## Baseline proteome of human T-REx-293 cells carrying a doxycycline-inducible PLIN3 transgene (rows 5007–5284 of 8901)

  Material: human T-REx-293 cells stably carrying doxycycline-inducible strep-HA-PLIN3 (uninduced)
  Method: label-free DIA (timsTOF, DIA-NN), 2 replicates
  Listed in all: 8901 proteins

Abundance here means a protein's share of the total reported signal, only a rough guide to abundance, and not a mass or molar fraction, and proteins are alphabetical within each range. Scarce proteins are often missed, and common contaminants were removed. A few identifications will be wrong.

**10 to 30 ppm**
{"Gene name": "ABHD11", "Name": "sn-1-specific diacylglycerol lipase ABHD11"}
{"Gene name": "ACBD6", "Name": "Acyl-CoA-binding domain-containing protein 6"}
{"Gene name": "ACSF2", "Name": "Medium-chain acyl-CoA ligase ACSF2, mitochondrial"}
{"Gene name": "ACSS3", "Name": "Acyl-CoA synthetase short-chain family member 3, mitochondrial"}
{"Gene name": "AEBP2", "Name": "Zinc finger protein AEBP2"}
{"Gene name": "AGO1", "Name": "Protein argonaute-1"}
{"Gene name": "AGPAT2", "Name": "1-acyl-sn-glycerol-3-phosphate acyltransferase beta"}
{"Gene name": "AKT3", "Name": "RAC-gamma serine/threonine-protein kinase"}
{"Gene name": "ANGEL2", "Name": "Protein angel homolog 2"}
{"Gene name": "ANKRD27", "Name": "Ankyrin repeat domain-containing protein 27"}
{"Gene name": "ARFGEF1", "Name": "Brefeldin A-inhibited guanine nucleotide-exchange protein 1"}
{"Gene name": "ARHGAP18", "Name": "Rho GTPase-activating protein 18"}
{"Gene name": "ARHGAP5", "Name": "Rho GTPase-activating protein 5"}
{"Gene name": "ARID1B", "Name": "AT-rich interactive domain-containing protein 1B"}
{"Gene name": "ARMCX5", "Name": "Armadillo repeat-containing X-linked protein 5"}
{"Gene name": "ARNT", "Name": "Aryl hydrocarbon receptor nuclear translocator"}
{"Gene name": "ASB3", "Name": "Ankyrin repeat and SOCS box protein 3"}
{"Gene name": "ATAD2B", "Name": "ATPase family AAA domain-containing protein 2B"}
{"Gene name": "ATXN7L3", "Name": "Ataxin-7-like protein 3"}
{"Gene name": "B4GALT5", "Name": "Beta-1,4-galactosyltransferase 5"}
{"Gene name": "BAZ2B", "Name": "Bromodomain adjacent to zinc finger domain protein 2B"}
{"Gene name": "BBX", "Name": "HMG box transcription factor BBX"}
{"Gene name": "BCAM", "Name": "Basal cell adhesion molecule"}
{"Gene name": "BEND3", "Name": "BEN domain-containing protein 3"}
{"Gene name": "BIRC5", "Name": "Baculoviral IAP repeat-containing protein 5"}
{"Gene name": "BLOC1S1", "Name": "Biogenesis of lysosome-related organelles complex 1 subunit 1"}
{"Gene name": "BNIP2", "Name": "BCL2/adenovirus E1B 19 kDa protein-interacting protein 2"}
{"Gene name": "C1D", "Name": "Nuclear nucleic acid-binding protein C1D"}
{"Gene name": "CAAP1", "Name": "Caspase activity and apoptosis inhibitor 1"}
{"Gene name": "CACNA2D1", "Name": "Voltage-dependent calcium channel subunit alpha-2/delta-1"}
{"Gene name": "CAMK2G", "Name": "Calcium/calmodulin-dependent protein kinase type II subunit gamma"}
{"Gene name": "CBR3", "Name": "Carbonyl reductase [NADPH] 3"}
{"Gene name": "CBX6", "Name": "Chromobox protein homolog 6"}
{"Gene name": "CCDC138", "Name": "Coiled-coil domain-containing protein 138"}
{"Gene name": "CCDC85C", "Name": "Coiled-coil domain-containing protein 85C"}
{"Gene name": "CCDC88C", "Name": "Protein Daple"}
{"Gene name": "CCNYL1", "Name": "Cyclin-Y-like protein 1"}
{"Gene name": "CCP110", "Name": "Centriolar coiled-coil protein of 110 kDa"}
{"Gene name": "CELF2", "Name": "CUGBP Elav-like family member 2"}
{"Gene name": "CFAP410", "Name": "Cilia- and flagella-associated protein 410"}
{"Gene name": "CHCHD6", "Name": "MICOS complex subunit MIC25"}
{"Gene name": "CHD1L", "Name": "Chromodomain-helicase-DNA-binding protein 1-like"}
{"Gene name": "CHSY1", "Name": "Chondroitin sulfate synthase 1"}
{"Gene name": "CLSPN", "Name": "Claspin"}
{"Gene name": "COA1", "Name": "Cytochrome c oxidase assembly factor 1 homolog"}
{"Gene name": "COL1A1", "Name": "Collagen alpha-1(I) chain"}
{"Gene name": "COMMD1", "Name": "COMM domain-containing protein 1"}
{"Gene name": "COMMD3", "Name": "COMM domain-containing protein 3"}
{"Gene name": "COMMD7", "Name": "COMM domain-containing protein 7"}
{"Gene name": "COX7C", "Name": "Cytochrome c oxidase subunit 7C, mitochondrial"}
{"Gene name": "CPEB1", "Name": "Cytoplasmic polyadenylation element-binding protein 1"}
{"Gene name": "CRYZL1", "Name": "Quinone oxidoreductase-like protein 1"}
{"Gene name": "CSNK1G3", "Name": "Casein kinase I isoform gamma-3"}
{"Gene name": "CSTF2T", "Name": "Cleavage stimulation factor subunit 2 tau variant"}
{"Gene name": "CUL7", "Name": "Cullin-7"}
{"Gene name": "CUTC", "Name": "Copper homeostasis protein cutC homolog"}
{"Gene name": "DACH1", "Name": "Dachshund homolog 1"}
{"Gene name": "DCAF16", "Name": "DDB1- and CUL4-associated factor 16"}
{"Gene name": "DCAF6", "Name": "DDB1- and CUL4-associated factor 6"}
{"Gene name": "DCP1B", "Name": "mRNA-decapping enzyme 1B"}
{"Gene name": "DDX59", "Name": "Probable ATP-dependent RNA helicase DDX59"}
{"Gene name": "DIPK2A", "Name": "Divergent protein kinase domain 2A"}
{"Gene name": "DMD", "Name": "Dystrophin"}
{"Gene name": "DNA2", "Name": "DNA replication ATP-dependent helicase/nuclease DNA2"}
{"Gene name": "DNAJC30", "Name": "DnaJ homolog subfamily C member 30, mitochondrial"}
{"Gene name": "DOCK4", "Name": "Dedicator of cytokinesis protein 4"}
{"Gene name": "DOCK6", "Name": "Dedicator of cytokinesis protein 6"}
{"Gene name": "DOLPP1", "Name": "Dolichyldiphosphatase 1"}
{"Gene name": "DYNC2I2", "Name": "Cytoplasmic dynein 2 intermediate chain 2"}
{"Gene name": "EDEM3", "Name": "ER degradation-enhancing alpha-mannosidase-like protein 3"}
{"Gene name": "EFR3B", "Name": "Protein EFR3 homolog B"}
{"Gene name": "EHMT2", "Name": "Histone-lysine N-methyltransferase EHMT2"}
{"Gene name": "EIF4ENIF1", "Name": "Eukaryotic translation initiation factor 4E transporter"}
{"Gene name": "EIPR1", "Name": "EARP and GARP complex-interacting protein 1"}
{"Gene name": "ELOVL1", "Name": "Very long chain fatty acid elongase 1"}
{"Gene name": "ERCC3", "Name": "General transcription and DNA repair factor IIH helicase/translocase subunit XPB"}
{"Gene name": "ERLEC1", "Name": "Endoplasmic reticulum lectin 1"}
{"Gene name": "EXOG", "Name": "Nuclease EXOG, mitochondrial"}
{"Gene name": "EXTL2", "Name": "Exostosin-like 2"}
{"Gene name": "FAM120A2P/FAM120A", "Name": "Putative uncharacterized protein FAM120A2P"}
{"Gene name": "FAM210A", "Name": "Protein FAM210A"}
{"Gene name": "FAM76B", "Name": "Protein FAM76B"}
{"Gene name": "FARS2", "Name": "Phenylalanine--tRNA ligase, mitochondrial"}
{"Gene name": "FBXW9", "Name": "F-box/WD repeat-containing protein 9"}
{"Gene name": "FCSK", "Name": "L-fucose kinase"}
{"Gene name": "FEM1B", "Name": "Protein fem-1 homolog B"}
{"Gene name": "FNBP4", "Name": "Formin-binding protein 4"}
{"Gene name": "FOCAD", "Name": "Focadhesin"}
{"Gene name": "FYCO1", "Name": "FYVE and coiled-coil domain-containing protein 1"}
{"Gene name": "GCA", "Name": "Grancalcin"}
{"Gene name": "GDA", "Name": "Guanine deaminase"}
{"Gene name": "GGPS1", "Name": "Geranylgeranyl pyrophosphate synthase"}
{"Gene name": "GLB1L2", "Name": "Beta-galactosidase-1-like protein 2"}
{"Gene name": "GNPTAB", "Name": "N-acetylglucosamine-1-phosphotransferase subunits alpha/beta"}
{"Gene name": "GPAT3", "Name": "Glycerol-3-phosphate acyltransferase 3"}
{"Gene name": "GPATCH8", "Name": "G patch domain-containing protein 8"}
{"Gene name": "GPN3", "Name": "GPN-loop GTPase 3"}
{"Gene name": "GTF2H1", "Name": "General transcription factor IIH subunit 1"}
{"Gene name": "GTF2H4", "Name": "General transcription factor IIH subunit 4"}
{"Gene name": "HDAC8", "Name": "Histone deacetylase 8"}
{"Gene name": "HDGFL3", "Name": "Hepatoma-derived growth factor-related protein 3"}
{"Gene name": "HDHD3", "Name": "Haloacid dehalogenase-like hydrolase domain-containing protein 3"}
{"Gene name": "HIRA", "Name": "Protein HIRA"}
{"Gene name": "HOXB9", "Name": "Homeobox protein Hox-B9"}
{"Gene name": "HPS6", "Name": "BLOC-2 complex member HPS6"}
{"Gene name": "HTT", "Name": "Huntingtin"}
{"Gene name": "INPP1", "Name": "Inositol polyphosphate 1-phosphatase"}
{"Gene name": "INPP5B", "Name": "Type II inositol 1,4,5-trisphosphate 5-phosphatase"}
{"Gene name": "INTS15", "Name": "Integrator complex subunit 15"}
{"Gene name": "ISCU", "Name": "Iron-sulfur cluster assembly enzyme ISCU"}
{"Gene name": "ITGA6", "Name": "Integrin alpha-6"}
{"Gene name": "ITM2B", "Name": "Integral membrane protein 2B"}
{"Gene name": "ITPKC", "Name": "Inositol-trisphosphate 3-kinase C"}
{"Gene name": "KATNB1", "Name": "Katanin p80 WD40 repeat-containing subunit B1"}
{"Gene name": "KBTBD6", "Name": "Kelch repeat and BTB domain-containing protein 6"}
{"Gene name": "KIF18B", "Name": "Kinesin-like protein KIF18B"}
{"Gene name": "KIF1B", "Name": "Kinesin-like protein KIF1B"}
{"Gene name": "KIF3C/KIF3B", "Name": "Kinesin-like protein KIF3C"}
{"Gene name": "KIF5C", "Name": "Kinesin heavy chain isoform 5C"}
{"Gene name": "KIRREL1", "Name": "Kin of IRRE-like protein 1"}
{"Gene name": "KMT2A", "Name": "Histone-lysine N-methyltransferase 2A"}
{"Gene name": "L3HYPDH", "Name": "Trans-3-hydroxy-L-proline dehydratase"}
{"Gene name": "LARGE1", "Name": "Xylosyl- and glucuronyltransferase LARGE1"}
{"Gene name": "LONRF2", "Name": "LON peptidase N-terminal domain and RING finger protein 2"}
{"Gene name": "LRIF1", "Name": "Ligand-dependent nuclear receptor-interacting factor 1"}
{"Gene name": "LRRFIP2", "Name": "Leucine-rich repeat flightless-interacting protein 2"}
{"Gene name": "MAD2L2", "Name": "Mitotic spindle assembly checkpoint protein MAD2B"}
{"Gene name": "MAGED1", "Name": "Melanoma-associated antigen D1"}
{"Gene name": "MAGEF1", "Name": "Melanoma-associated antigen F1"}
{"Gene name": "MAN1A1", "Name": "Mannosyl-oligosaccharide 1,2-alpha-mannosidase IA"}
{"Gene name": "MCAM", "Name": "Cell surface glycoprotein MUC18"}
{"Gene name": "MEAK7", "Name": "MTOR-associated protein MEAK7"}
{"Gene name": "MED22", "Name": "Mediator of RNA polymerase II transcription subunit 22"}
{"Gene name": "MELK", "Name": "Maternal embryonic leucine zipper kinase"}
{"Gene name": "MLST8", "Name": "Target of rapamycin complex subunit LST8"}
{"Gene name": "MOB2", "Name": "MOB kinase activator 2"}
{"Gene name": "MON1B", "Name": "Vacuolar fusion protein MON1 homolog B"}
{"Gene name": "MRM1", "Name": "rRNA methyltransferase 1, mitochondrial"}
{"Gene name": "MRS2", "Name": "Magnesium transporter MRS2 homolog, mitochondrial"}
{"Gene name": "MSI1", "Name": "RNA-binding protein Musashi homolog 1"}
{"Gene name": "MSRB3", "Name": "Methionine-R-sulfoxide reductase B3"}
{"Gene name": "MTERF3", "Name": "Transcription termination factor 3, mitochondrial"}
{"Gene name": "MTHFR", "Name": "Methylenetetrahydrofolate reductase (NADPH)"}
{"Gene name": "MTO1", "Name": "5-taurinomethyluridine-[tRNA] synthase subunit MTO1, mitochondrial"}
{"Gene name": "NADSYN1", "Name": "Glutamine-dependent NAD(+) synthetase"}
{"Gene name": "NCEH1", "Name": "Neutral cholesterol ester hydrolase 1"}
{"Gene name": "NCK2", "Name": "Cytoplasmic protein NCK2"}
{"Gene name": "NCOA4", "Name": "Nuclear receptor coactivator 4"}
{"Gene name": "NECTIN2", "Name": "Nectin-2"}
{"Gene name": "NEDD4", "Name": "E3 ubiquitin-protein ligase NEDD4"}
{"Gene name": "NF2", "Name": "Merlin"}
{"Gene name": "NFIB", "Name": "Nuclear factor 1 B-type"}
{"Gene name": "NFKB1", "Name": "Nuclear factor NF-kappa-B p105 subunit"}
{"Gene name": "NGLY1", "Name": "Peptide-N(4)-(N-acetyl-beta-glucosaminyl)asparagine amidase"}
{"Gene name": "NHLRC3", "Name": "NHL repeat-containing protein 3"}
{"Gene name": "NKX2-4", "Name": "Homeobox protein Nkx-2.4"}
{"Gene name": "NPTX1", "Name": "Neuronal pentraxin-1"}
{"Gene name": "NR2C1", "Name": "Nuclear receptor subfamily 2 group C member 1"}
{"Gene name": "NSUN4", "Name": "5-cytosine rRNA methyltransferase NSUN4"}
{"Gene name": "NT5C3B", "Name": "7-methylguanosine phosphate-specific 5'-nucleotidase"}
{"Gene name": "NUDT15", "Name": "Nucleotide triphosphate diphosphatase NUDT15"}
{"Gene name": "OARD1", "Name": "ADP-ribose glycohydrolase OARD1"}
{"Gene name": "OSBPL10", "Name": "Oxysterol-binding protein-related protein 10"}
{"Gene name": "OSGEPL1", "Name": "tRNA N6-adenosine threonylcarbamoyltransferase, mitochondrial"}
{"Gene name": "OTULINL", "Name": "Inactive ubiquitin thioesterase OTULINL"}
{"Gene name": "OXSM", "Name": "3-oxoacyl-[acyl-carrier-protein] synthase, mitochondrial"}
{"Gene name": "PAGR1", "Name": "PAXIP1-associated glutamate-rich protein 1"}
{"Gene name": "PANK2", "Name": "Pantothenate kinase 2, mitochondrial"}
{"Gene name": "PARD6B", "Name": "Partitioning defective 6 homolog beta"}
{"Gene name": "PAX6", "Name": "Paired box protein Pax-6"}
{"Gene name": "PCF11", "Name": "Pre-mRNA cleavage complex 2 protein Pcf11"}
{"Gene name": "PCGF1", "Name": "Polycomb group RING finger protein 1"}
{"Gene name": "PDPK1", "Name": "3-phosphoinositide-dependent protein kinase 1"}
{"Gene name": "PGS1", "Name": "CDP-diacylglycerol--glycerol-3-phosphate 3-phosphatidyltransferase, mitochondrial"}
{"Gene name": "PHC2", "Name": "Polyhomeotic-like protein 2"}
{"Gene name": "PHKB", "Name": "Phosphorylase b kinase regulatory subunit beta"}
{"Gene name": "PIGG", "Name": "GPI ethanolamine phosphate transferase 2, catalytic subunit"}
{"Gene name": "PIGO", "Name": "GPI ethanolamine phosphate transferase 3, catalytic subunit"}
{"Gene name": "PISD", "Name": "Phosphatidylserine decarboxylase proenzyme, mitochondrial"}
{"Gene name": "PLA2G15", "Name": "Lysosomal phospholipase A and acyltransferase"}
{"Gene name": "PLCG2", "Name": "1-phosphatidylinositol 4,5-bisphosphate phosphodiesterase gamma-2"}
{"Gene name": "PLXNA1", "Name": "Plexin-A1"}
{"Gene name": "PNPLA6", "Name": "Patatin-like phospholipase domain-containing protein 6"}
{"Gene name": "PPIP5K2", "Name": "Inositol hexakisphosphate and diphosphoinositol-pentakisphosphate kinase 2"}
{"Gene name": "PPP1R12B", "Name": "Protein phosphatase 1 regulatory subunit 12B"}
{"Gene name": "PPP3CB", "Name": "Serine/threonine-protein phosphatase 2B catalytic subunit beta isoform"}
{"Gene name": "PPP6R2", "Name": "Serine/threonine-protein phosphatase 6 regulatory subunit 2"}
{"Gene name": "PRXL2C", "Name": "Peroxiredoxin-like 2C"}
{"Gene name": "PTER", "Name": "N-acetyltaurine hydrolase"}
{"Gene name": "PUDP", "Name": "Pseudouridine-5'-phosphatase"}
{"Gene name": "PYROXD1", "Name": "Pyridine nucleotide-disulfide oxidoreductase domain-containing protein 1"}
{"Gene name": "QPRT", "Name": "Nicotinate-nucleotide pyrophosphorylase [carboxylating]"}
{"Gene name": "RANBP6", "Name": "Ran-binding protein 6"}
{"Gene name": "RASAL2", "Name": "Ras GTPase-activating protein nGAP"}
{"Gene name": "REEP2", "Name": "Receptor expression-enhancing protein 2"}
{"Gene name": "RPP40", "Name": "Ribonuclease P protein subunit p40"}
{"Gene name": "RPUSD3", "Name": "Mitochondrial mRNA pseudouridine synthase RPUSD3"}
{"Gene name": "RRN3", "Name": "RNA polymerase I-specific transcription initiation factor RRN3"}
{"Gene name": "RTL8C", "Name": "Retrotransposon Gag-like protein 8C"}
{"Gene name": "RUFY3", "Name": "Protein RUFY3"}
{"Gene name": "SENP1", "Name": "Sentrin-specific protease 1"}
{"Gene name": "SHKBP1", "Name": "SH3KBP1-binding protein 1"}
{"Gene name": "SIPA1", "Name": "Signal-induced proliferation-associated protein 1"}
{"Gene name": "SIPA1L3", "Name": "Signal-induced proliferation-associated 1-like protein 3"}
{"Gene name": "SIRT6", "Name": "NAD-dependent protein deacylase sirtuin-6"}
{"Gene name": "SLAIN1", "Name": "SLAIN motif-containing protein 1"}
{"Gene name": "SLC12A9", "Name": "Solute carrier family 12 member 9"}
{"Gene name": "SLC18B1", "Name": "MFS-type transporter SLC18B1"}
{"Gene name": "SLC20A2", "Name": "Sodium-dependent phosphate transporter 2"}
{"Gene name": "SLC25A25", "Name": "Mitochondrial adenyl nucleotide antiporter SLC25A25"}
{"Gene name": "SLC25A30", "Name": "Kidney mitochondrial carrier protein 1"}
{"Gene name": "SLC25A40", "Name": "Mitochondrial glutathione transporter SLC25A40"}
{"Gene name": "SLC25A44", "Name": "Solute carrier family 25 member 44"}
{"Gene name": "SLC30A1", "Name": "Proton-coupled zinc antiporter SLC30A1"}
{"Gene name": "SLC35B4", "Name": "Nucleotide sugar transporter SLC35B4"}
{"Gene name": "SLC35F2", "Name": "Solute carrier family 35 member F2"}
{"Gene name": "SLC6A6", "Name": "Sodium- and chloride-dependent taurine transporter"}
{"Gene name": "SLC7A2", "Name": "Cationic amino acid transporter 2"}
{"Gene name": "SMPDL3B", "Name": "Acid sphingomyelinase-like phosphodiesterase 3b"}
{"Gene name": "SP2", "Name": "Transcription factor Sp2"}
{"Gene name": "SPECC1L", "Name": "Cytospin-A"}
{"Gene name": "STK11IP", "Name": "Serine/threonine-protein kinase 11-interacting protein"}
{"Gene name": "STK3", "Name": "Serine/threonine-protein kinase 3"}
{"Gene name": "STK38L", "Name": "Serine/threonine-protein kinase 38-like"}
{"Gene name": "STX17", "Name": "Syntaxin-17"}
{"Gene name": "SYDE1", "Name": "Rho GTPase-activating protein SYDE1"}
{"Gene name": "TAF2", "Name": "Transcription initiation factor TFIID subunit 2"}
{"Gene name": "TAF5L", "Name": "TAF5-like RNA polymerase II p300/CBP-associated factor-associated factor 65 kDa subunit 5L"}
{"Gene name": "TAF6", "Name": "Transcription initiation factor TFIID subunit 6"}
{"Gene name": "TAF8", "Name": "Transcription initiation factor TFIID subunit 8"}
{"Gene name": "TANC1", "Name": "Protein TANC1"}
{"Gene name": "TAP2", "Name": "Antigen peptide transporter 2"}
{"Gene name": "TASOR2", "Name": "Protein TASOR 2"}
{"Gene name": "TBC1D5", "Name": "TBC1 domain family member 5"}
{"Gene name": "TCF20", "Name": "Transcription factor 20"}
{"Gene name": "TGM2", "Name": "Protein-glutamine gamma-glutamyltransferase 2"}
{"Gene name": "THYN1", "Name": "Thymocyte nuclear protein 1"}
{"Gene name": "TMEM179B", "Name": "Transmembrane protein 179B"}
{"Gene name": "TMEM186", "Name": "Transmembrane protein 186"}
{"Gene name": "TMEM41A", "Name": "Transmembrane protein 41A"}
{"Gene name": "TNFAIP8", "Name": "Tumor necrosis factor alpha-induced protein 8"}
{"Gene name": "TOP3A", "Name": "DNA topoisomerase 3-alpha"}
{"Gene name": "TOP3B", "Name": "DNA topoisomerase 3-beta-1"}
{"Gene name": "TPD52L1", "Name": "Tumor protein D53"}
{"Gene name": "TPMT", "Name": "Thiopurine S-methyltransferase"}
{"Gene name": "TRAF3IP1", "Name": "TRAF3-interacting protein 1"}
{"Gene name": "TRIO", "Name": "Triple functional domain protein"}
{"Gene name": "TSEN54", "Name": "tRNA-splicing endonuclease subunit Sen54"}
{"Gene name": "TTC28", "Name": "Tetratricopeptide repeat protein 28"}
{"Gene name": "TTYH3", "Name": "Protein tweety homolog 3"}
{"Gene name": "TXNDC16", "Name": "Thioredoxin domain-containing protein 16"}
{"Gene name": "TYW1", "Name": "S-adenosyl-L-methionine-dependent tRNA 4-demethylwyosine synthase TYW1"}
{"Gene name": "UCK1", "Name": "Uridine-cytidine kinase 1"}
{"Gene name": "UHRF2", "Name": "E3 ubiquitin-protein ligase UHRF2"}
{"Gene name": "ULK3", "Name": "Serine/threonine-protein kinase ULK3"}
{"Gene name": "USP1", "Name": "Ubiquitin carboxyl-terminal hydrolase 1"}
{"Gene name": "USP12/USP46", "Name": "Ubiquitin carboxyl-terminal hydrolase 12"}
{"Gene name": "UVRAG", "Name": "UV radiation resistance-associated gene protein"}
{"Gene name": "VMA12", "Name": "Vacuolar ATPase assembly protein VMA12"}
{"Gene name": "VMA22", "Name": "Vacuolar ATPase assembly protein VMA22"}
{"Gene name": "VPS39", "Name": "Vam6/Vps39-like protein"}
{"Gene name": "VRK2", "Name": "Serine/threonine-protein kinase VRK2"}
{"Gene name": "WASF1", "Name": "Actin-binding protein WASF1"}
{"Gene name": "WDR45", "Name": "WD repeat domain phosphoinositide-interacting protein 4"}
{"Gene name": "WDR81", "Name": "WD repeat-containing protein 81"}
{"Gene name": "WDR91", "Name": "WD repeat-containing protein 91"}
{"Gene name": "WRN", "Name": "Bifunctional 3'-5' exonuclease/ATP-dependent helicase WRN"}
{"Gene name": "WWP2", "Name": "NEDD4-like E3 ubiquitin-protein ligase WWP2"}
{"Gene name": "YAP1", "Name": "Transcriptional coactivator YAP1"}
{"Gene name": "YPEL5", "Name": "Protein yippee-like 5"}
{"Gene name": "ZCCHC7", "Name": "Zinc finger CCHC domain-containing protein 7"}
{"Gene name": "ZHX2", "Name": "Zinc fingers and homeoboxes protein 2"}
{"Gene name": "ZMYM1", "Name": "Zinc finger MYM-type protein 1"}
{"Gene name": "ZNF579", "Name": "Zinc finger protein 579"}
{"Gene name": "ZNF629", "Name": "Zinc finger protein 629"}
{"Gene name": "ZNF66", "Name": "Zinc finger protein 66"}
{"Gene name": "ZNG1B", "Name": "Zinc-regulated GTPase metalloprotein activator 1B"}
{"Gene name": "ZSWIM8", "Name": "Zinc finger SWIM domain-containing protein 8"}